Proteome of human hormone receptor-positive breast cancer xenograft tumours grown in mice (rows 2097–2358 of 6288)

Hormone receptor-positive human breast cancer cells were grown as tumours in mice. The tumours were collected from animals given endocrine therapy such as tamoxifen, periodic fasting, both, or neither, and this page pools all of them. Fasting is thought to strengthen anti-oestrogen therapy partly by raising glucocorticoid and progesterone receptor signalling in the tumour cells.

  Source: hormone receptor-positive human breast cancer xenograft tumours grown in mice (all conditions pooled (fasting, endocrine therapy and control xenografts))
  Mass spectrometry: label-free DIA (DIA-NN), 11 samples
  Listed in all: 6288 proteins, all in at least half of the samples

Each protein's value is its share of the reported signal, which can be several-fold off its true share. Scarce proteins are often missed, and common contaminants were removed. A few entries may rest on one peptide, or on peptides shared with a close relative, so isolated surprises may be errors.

gene,name,abundance (ppm),detected in
GEMIN6,Gem-associated protein 6,45,11/11
PUS1,Pseudouridylate synthase 1 homolog,45,11/11
SEPHS1,"Selenide, water dikinase 1",45,11/11
MIDEAS,Mitotic deacetylase-associated SANT domain protein,45,11/11
SMPDL3B,Acid sphingomyelinase-like phosphodiesterase 3b,45,11/11
MAP2K3/MAP2K6,Dual specificity mitogen-activated protein kinase kinase 3,45,11/11
ITPR3,"Inositol 1,4,5-trisphosphate-gated calcium channel ITPR3",45,11/11
PPP4R3A,Serine/threonine-protein phosphatase 4 regulatory subunit 3A,45,11/11
GFRA1,GDNF family receptor alpha-1,45,11/11
MAPRE3,Microtubule-associated protein RP/EB family member 3,45,11/11
TPP1,Tripeptidyl-peptidase 1,45,11/11
COPS6,COP9 signalosome complex subunit 6,45,11/11
TMED7,Transmembrane emp24 domain-containing protein 7,45,11/11
TRIM33,E3 ubiquitin-protein ligase TRIM33,45,11/11
TUBA8,Tubulin alpha-8 chain,45,11/11
NHP2,H/ACA ribonucleoprotein complex subunit 2,45,11/11
IRS1,Insulin receptor substrate 1,45,11/11
GCSH,"Glycine cleavage system H protein, mitochondrial",45,11/11
SMARCB1,SWI/SNF-related matrix-associated actin-dependent regulator of chromatin subfamily B member 1,45,11/11
ZC3H13,Zinc finger CCCH domain-containing protein 13,45,11/11
ATP6V1E1,V-type proton ATPase subunit E 1,45,11/11
SEC62,Translocation protein SEC62,45,11/11
TYMP,Thymidine phosphorylase,45,11/11
CARHSP1,Calcium-regulated heat-stable protein 1,45,11/11
DNAJC2,DnaJ homolog subfamily C member 2,45,11/11
SDF2L1,Stromal cell-derived factor 2-like protein 1,45,11/11
SSR1,Translocon-associated protein subunit alpha,45,11/11
STK26,Serine/threonine-protein kinase 26,45,11/11
TSNAX,Translin-associated protein X,45,11/11
WDR12,Ribosome biogenesis protein WDR12,45,11/11
TK1,"Thymidine kinase, cytosolic",45,11/11
CRK,Adapter molecule crk,44,11/11
LOX,Protein-lysine 6-oxidase,44,11/11
MBD2,Methyl-CpG-binding domain protein 2,44,11/11
IDE,Insulin-degrading enzyme,44,11/11
CYP51A1,Lanosterol 14-alpha demethylase,44,11/11
MGST2,Microsomal glutathione S-transferase 2,44,11/11
PCNP,PEST proteolytic signal-containing nuclear protein,44,11/11
RCOR3/RCOR1,REST corepressor 3,44,11/11
MRI1,Methylthioribose-1-phosphate isomerase,44,11/11
LSM1,U6 snRNA-associated Sm-like protein LSm1,44,11/11
UAP1L1,UDP-N-acetylhexosamine pyrophosphorylase-like protein 1,44,11/11
CPSF2,Cleavage and polyadenylation specificity factor subunit 2,44,11/11
TMEM43,Transmembrane protein 43,44,11/11
SUGT1,Protein SGT1 homolog,44,11/11
SLC27A3,Long-chain fatty acid transport protein 3,44,11/11
PTPN6,Tyrosine-protein phosphatase non-receptor type 6,44,11/11
VPS13D,Intermembrane lipid transfer protein VPS13D,44,11/11
BST2,Bone marrow stromal antigen 2,44,11/11
ATP6V1C1,V-type proton ATPase subunit C 1,44,11/11
MPI,Mannose-6-phosphate isomerase,44,11/11
C1QA,Complement C1q subcomponent subunit A,44,11/11
MAP7,Ensconsin,44,11/11
ABHD16A,Phosphatidylserine lipase ABHD16A,44,11/11
OVCA2,Esterase OVCA2,44,11/11
CEP350,Centrosome-associated protein 350,44,11/11
EXOSC6,Exosome complex component MTR3,44,11/11
PITPNA,Phosphatidylinositol transfer protein alpha isoform,44,11/11
ENPEP,Glutamyl aminopeptidase,44,11/11
DHFR,Dihydrofolate reductase,44,11/11
ZNF638,Zinc finger protein 638,44,11/11
PKIB,cAMP-dependent protein kinase inhibitor beta,44,11/11
KDM2A,Lysine-specific demethylase 2A,44,11/11
NDUFS4,"NADH dehydrogenase [ubiquinone] iron-sulfur protein 4, mitochondrial",44,11/11
TPPP3,Tubulin polymerization-promoting protein family member 3,44,11/11
MRPS11,Small ribosomal subunit protein uS11m,44,11/11
ARFIP1,Arfaptin-1,44,11/11
PSMB10,Proteasome subunit beta type-10,44,11/11
LARP4B,La-related protein 4B,44,11/11
MORF4L2,Mortality factor 4-like protein 2,43,11/11
ATP6V1H,V-type proton ATPase subunit H,43,11/11
CHERP,Calcium homeostasis endoplasmic reticulum protein,43,11/11
DCAF7,DDB1- and CUL4-associated factor 7,43,11/11
GPHN,Gephyrin,43,11/11
PRRC2C,Protein PRRC2C,43,11/11
NDUFS2,"NADH dehydrogenase [ubiquinone] iron-sulfur protein 2, mitochondrial",43,11/11
MRPS25,Small ribosomal subunit protein mS25,43,11/11
DNAJC1,DnaJ homolog subfamily C member 1,43,11/11
LAD1,Ladinin-1,43,11/11
RRM1,Ribonucleoside-diphosphate reductase large subunit,43,11/11
AACS,Acetoacetyl-CoA synthetase,43,11/11
NUDT2,Bis(5'-nucleosyl)-tetraphosphatase [asymmetrical],43,11/11
ARHGEF1,Rho guanine nucleotide exchange factor 1,43,11/11
THUMPD3,tRNA (guanine(6)-N(2))-methyltransferase THUMP3,43,11/11
XRCC1,DNA repair protein XRCC1,43,11/11
CTHRC1,Collagen triple helix repeat-containing protein 1,43,11/11
PRR36,Proline-rich protein 36,43,11/11
CDC73,Parafibromin,43,11/11
RAP1GDS1,Rap1 GTPase-GDP dissociation stimulator 1,43,11/11
PTCD3,Small ribosomal subunit protein mS39,43,11/11
GTPBP1,GTP-binding protein 1,43,11/11
HPCAL1,Hippocalcin-like protein 1,43,11/11
POLDIP3,Polymerase delta-interacting protein 3,43,11/11
ARPC1A,Actin-related protein 2/3 complex subunit 1A,43,11/11
YKT6,Synaptobrevin homolog YKT6,43,11/11
NMT1,Glycylpeptide N-tetradecanoyltransferase 1,43,11/11
TAF15,TATA-binding protein-associated factor 2N,43,11/11
WDR18,WD repeat-containing protein 18,43,11/11
TLE3,Transducin-like enhancer protein 3,43,11/11
AGRN,Agrin,43,11/11
PPDPF,Pancreatic progenitor cell differentiation and proliferation factor,42,11/11
GATAD2B,Transcriptional repressor p66-beta,42,11/11
AKT2,RAC-beta serine/threonine-protein kinase,42,11/11
EIF3F,Eukaryotic translation initiation factor 3 subunit F,42,11/11
SEC24A,Protein transport protein Sec24A,42,11/11
PAK4,Serine/threonine-protein kinase PAK 4,42,11/11
ELP3,Elongator complex protein 3,42,11/11
STT3B,Dolichyl-diphosphooligosaccharide--protein glycosyltransferase subunit STT3B,42,11/11
GTF2A2,Transcription initiation factor IIA subunit 2,42,11/11
RPS27L,Ribosomal protein eS27-like,42,11/11
USP9X,Ubiquitin carboxyl-terminal hydrolase 9X,42,11/11
CIAO1,Probable cytosolic iron-sulfur protein assembly protein CIAO1,42,11/11
KPNA3,Importin subunit alpha-4,42,11/11
ARID1A,AT-rich interactive domain-containing protein 1A,42,11/11
CKAP5,Cytoskeleton-associated protein 5,42,11/11
ANKRD17/ANKHD1,Ankyrin repeat domain-containing protein 17,42,11/11
ACAT2,"Acetyl-CoA acetyltransferase, cytosolic",42,11/11
PTGR1,Prostaglandin reductase 1,42,11/11
NEMF,Ribosome quality control complex subunit NEMF,42,11/11
HMGCL,"Hydroxymethylglutaryl-CoA lyase, mitochondrial",42,11/11
COPS7A,COP9 signalosome complex subunit 7a,42,11/11
MRPL19,Large ribosomal subunit protein bL19m,42,11/11
LIN7C,Protein lin-7 homolog C,42,11/11
CNOT1,CCR4-NOT transcription complex subunit 1,42,11/11
PHLDB1,Pleckstrin homology-like domain family B member 1,42,11/11
XPOT,Exportin-T,42,11/11
GMDS,"GDP-mannose 4,6 dehydratase",42,11/11
WDR70,WD repeat-containing protein 70,42,11/11
TAP2,Antigen peptide transporter 2,42,11/11
CNOT3,CCR4-NOT transcription complex subunit 3,42,11/11
NCAPH,Condensin complex subunit 2,42,11/11
ZMYND8,MYND-type zinc finger-containing chromatin reader ZMYND8,42,11/11
RBM42,RNA-binding protein 42,42,11/11
SORT1,Sortilin,42,11/11
MDP1,Magnesium-dependent phosphatase 1,42,11/11
MMUT,"Methylmalonyl-CoA mutase, mitochondrial",42,11/11
CRIP1,Cysteine-rich protein 1,42,11/11
PAWR,PRKC apoptosis WT1 regulator protein,41,11/11
FUT8,"Alpha-(1,6)-fucosyltransferase",41,11/11
CUL5,Cullin-5,41,11/11
AKR1B1,Aldo-keto reductase family 1 member B1,41,11/11
CDK11B/CDK11A,Cyclin-dependent kinase 11B,41,11/11
NT5C,"5'(3')-deoxyribonucleotidase, cytosolic type",41,11/11
SH3GLB1,Endophilin-B1,41,11/11
PSMG3,Proteasome assembly chaperone 3,41,11/11
C19orf53,Leydig cell tumor 10 kDa protein homolog,41,11/11
TIPRL,TIP41-like protein,41,11/11
NCBP2,Nuclear cap-binding protein subunit 2,41,11/11
SCRN2,Secernin-2,41,11/11
ARSD,Arylsulfatase D,41,11/11
SERPINF1,Pigment epithelium-derived factor,41,11/11
TEX264,Testis-expressed protein 264,41,11/11
PDCD11,Protein RRP5 homolog,41,11/11
NT5DC1,5'-nucleotidase domain-containing protein 1,41,11/11
HIRIP3,HIRA-interacting protein 3,41,11/11
GNG12,Guanine nucleotide-binding protein G(I)/G(S)/G(O) subunit gamma-12,41,11/11
MTCH1,Mitochondrial carrier homolog 1,41,11/11
POLR2A,DNA-directed RNA polymerase II subunit RPB1,41,11/11
DHPS,Deoxyhypusine synthase,41,11/11
RPA3,Replication protein A 14 kDa subunit,41,11/11
MTREX,Exosome RNA helicase MTR4,41,11/11
SMARCA2/SMARCA4,SWI/SNF-related matrix-associated actin-dependent regulator of chromatin subfamily A member 2,41,11/11
AP1M2,AP-1 complex subunit mu-2,41,11/11
DYNC1LI2,Cytoplasmic dynein 1 light intermediate chain 2,40,11/11
PANK4,4'-phosphopantetheine phosphatase,40,11/11
MLH1,DNA mismatch repair protein Mlh1,40,11/11
CARM1,Histone-arginine methyltransferase CARM1,40,11/11
DDX47,Probable ATP-dependent RNA helicase DDX47,40,11/11
CLDN3,Claudin-3,40,11/11
TARS2,"Threonine--tRNA ligase, mitochondrial",40,11/11
RIOX1,Ribosomal oxygenase 1,40,11/11
PSAP,Prosaposin,40,10/11
AMPD2,AMP deaminase 2,40,11/11
POLE4,DNA polymerase epsilon subunit 4,40,11/11
PARP10,Protein mono-ADP-ribosyltransferase PARP10,40,11/11
U2SURP,U2 snRNP-associated SURP motif-containing protein,40,11/11
DNAAF1,Dynein axonemal assembly factor 1,40,11/11
EXD2,Exonuclease 3'-5' domain-containing protein 2,40,11/11
WDR17,WD repeat-containing protein 17,40,11/11
HACL1,2-hydroxyacyl-CoA lyase 1,40,11/11
PAIP1,Polyadenylate-binding protein-interacting protein 1,40,11/11
TBC1D15,TBC1 domain family member 15,40,11/11
PAM16,Mitochondrial import inner membrane translocase subunit TIM16,40,11/11
KIFBP,KIF-binding protein,40,11/11
RBM15,RNA-binding protein 15,40,11/11
EML4,Echinoderm microtubule-associated protein-like 4,40,11/11
ATP11B,Phospholipid-transporting ATPase IF,40,8/11
GNA13,Guanine nucleotide-binding protein subunit alpha-13,40,11/11
PAXX,Protein PAXX,40,11/11
SLC25A6,ADP/ATP translocase 3,40,11/11
SCRIB,Protein scribble homolog,40,11/11
PLS1,Plastin-1,40,11/11
IFT27,Intraflagellar transport protein 27 homolog,40,11/11
MRPL38,Large ribosomal subunit protein mL38,40,11/11
LRP1,Prolow-density lipoprotein receptor-related protein 1,40,11/11
MGST1,Microsomal glutathione S-transferase 1,40,11/11
PDXP,Chronophin,40,11/11
NUP35,Nucleoporin NUP35,40,11/11
RAB23,Ras-related protein Rab-23,40,11/11
CUL2,Cullin-2,40,11/11
SSH3,Protein phosphatase Slingshot homolog 3,39,11/11
IWS1,Protein IWS1 homolog,39,11/11
MRPL15,Large ribosomal subunit protein uL15m,39,11/11
SUOX,"Sulfite oxidase, mitochondrial",39,11/11
TJP3,Tight junction protein ZO-3,39,11/11
RHOT2,Mitochondrial Rho GTPase 2,39,11/11
CUL4A/CUL4B,Cullin-4A,39,11/11
VAC14,Protein VAC14 homolog,39,11/11
COMTD1,Catechol O-methyltransferase domain-containing protein 1,39,11/11
PPP2R2A/PPP2R2D,Serine/threonine-protein phosphatase 2A 55 kDa regulatory subunit B alpha isoform,39,11/11
CTCF,Transcriptional repressor CTCF,39,11/11
MRPL23,Large ribosomal subunit protein uL23m,39,10/11
STXBP2,Syntaxin-binding protein 2,39,11/11
TRMT61A,tRNA (adenine(58)-N(1))-methyltransferase catalytic subunit TRMT61A,39,11/11
WDHD1,WD repeat and HMG-box DNA-binding protein 1,39,11/11
NPLOC4,Nuclear protein localization protein 4 homolog,39,11/11
NUP50,Nuclear pore complex protein Nup50,39,11/11
CAPS,Calcyphosin,39,11/11
PMPCA,Mitochondrial-processing peptidase subunit alpha,39,11/11
CARMIL1,F-actin-uncapping protein LRRC16A,39,11/11
SLC25A10,Mitochondrial dicarboxylate carrier,39,11/11
TP53I3,Quinone oxidoreductase PIG3,39,11/11
ACAA2,"3-ketoacyl-CoA thiolase, mitochondrial",39,11/11
ISCA2,"Iron-sulfur cluster assembly 2 homolog, mitochondrial",39,11/11
EHD1,EH domain-containing protein 1,39,11/11
GLYR1,Cytokine-like nuclear factor N-PAC,39,11/11
UBE2V2,Ubiquitin-conjugating enzyme E2 variant 2,39,11/11
MMP3,Stromelysin-1,39,11/11
ATP6V1F,V-type proton ATPase subunit F,39,11/11
CNTNAP3B,Contactin-associated protein-like 3B,39,11/11
NDUFB2,"NADH dehydrogenase [ubiquinone] 1 beta subcomplex subunit 2, mitochondrial",39,11/11
RRP9,U3 small nucleolar RNA-interacting protein 2,39,11/11
PDLIM7,PDZ and LIM domain protein 7,39,11/11
ME2,"NAD-dependent malic enzyme, mitochondrial",39,11/11
VPS36,Vacuolar protein-sorting-associated protein 36,39,11/11
CMSS1,Protein CMSS1,39,11/11
RAB35,Ras-related protein Rab-35,39,11/11
SNX15,Sorting nexin-15,39,11/11
SMC2,Structural maintenance of chromosomes protein 2,39,11/11
TAX1BP3,Tax1-binding protein 3,39,11/11
WDR4,tRNA (guanine-N(7)-)-methyltransferase non-catalytic subunit WDR4,39,11/11
NELFE,Negative elongation factor E,39,11/11
UBE2O,(E3-independent) E2 ubiquitin-conjugating enzyme,38,11/11
SRPRA,Signal recognition particle receptor subunit alpha,38,11/11
MRPL21,Large ribosomal subunit protein bL21m,38,11/11
AHRR,Aryl hydrocarbon receptor repressor,38,11/11
RTF1,RNA polymerase-associated protein RTF1 homolog,38,11/11
TXLNA/TXLNG,Alpha-taxilin,38,11/11
IPO5,Importin-5,38,11/11
AAK1,AP2-associated protein kinase 1,38,11/11
YME1L1,ATP-dependent zinc metalloprotease YME1L1,38,11/11
RFC3,Replication factor C subunit 3,38,11/11
MUC1,Mucin-1,38,11/11
RFC5,Replication factor C subunit 5,38,11/11
CYP2D7,Cytochrome P450 2D7,38,11/11
NPTN,Neuroplastin,38,11/11
DARS2,"Aspartate--tRNA ligase, mitochondrial",38,11/11
ARMC1,Armadillo repeat-containing protein 1,38,11/11
RPS6KA5/RPS6KA4,Ribosomal protein S6 kinase alpha-5,38,11/11
CISD2,CDGSH iron-sulfur domain-containing protein 2,38,11/11
DCLK1,Serine/threonine-protein kinase DCLK1,38,11/11
ELAPOR1,Endosome/lysosome-associated apoptosis and autophagy regulator 1,38,11/11